== sdo1 (Ribosome maturation protein sdo1) in Schizosaccharomyces pombe [O14179] ==

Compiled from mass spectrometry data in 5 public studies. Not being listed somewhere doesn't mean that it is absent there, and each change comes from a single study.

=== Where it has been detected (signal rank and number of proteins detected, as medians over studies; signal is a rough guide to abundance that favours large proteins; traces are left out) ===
• cultured cells; rank 990 of 2400 (3 studies, 830 to 1000)

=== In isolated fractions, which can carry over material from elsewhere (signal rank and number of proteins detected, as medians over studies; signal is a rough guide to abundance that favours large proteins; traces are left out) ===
• cultured cells, culture medium; rank 320 of 2800 (1 study)

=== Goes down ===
• thiamine (4 h, slp1 repression) vs 0 h [fission yeast p41-nmt1:slp1 cells grown in EMM]: 1.9x (n=4)
• thiamine (5 h, slp1 repression) vs 0 h [fission yeast p41-nmt1:slp1 cells grown in EMM]: 1.9x (n=4)
• thiamine (6 h, slp1 repression) vs 0 h [fission yeast p41-nmt1:slp1 cells grown in EMM]: 2.2x (n=4)
• phosphate-free medium for 8 h vs before starvation [Schizosaccharomyces pombe whole-cell lysates]: 1.4x
• phosphate-free medium for 12 h vs before starvation [Schizosaccharomyces pombe whole-cell lysates]: 1.5x
• phosphate-free medium for 24 h vs before starvation [Schizosaccharomyces pombe whole-cell lysates]: 1.7x